## Schizosaccharomyces pombe fzo1 – Transmembrane GTPase fzo1

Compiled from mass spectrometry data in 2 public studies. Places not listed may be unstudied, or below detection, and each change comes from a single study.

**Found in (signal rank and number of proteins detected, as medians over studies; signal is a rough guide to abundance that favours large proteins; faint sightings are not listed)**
- cultured cells	no. 1900 of 3600 (1 study)

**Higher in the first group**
- phosphate-free medium for 8 h vs before starvation [Schizosaccharomyces pombe whole-cell lysates]: 1.4×
- phosphate-free medium for 12 h vs before starvation [Schizosaccharomyces pombe whole-cell lysates]: 1.6×
- phosphate-free medium for 24 h vs before starvation [Schizosaccharomyces pombe whole-cell lysates]: 1.9×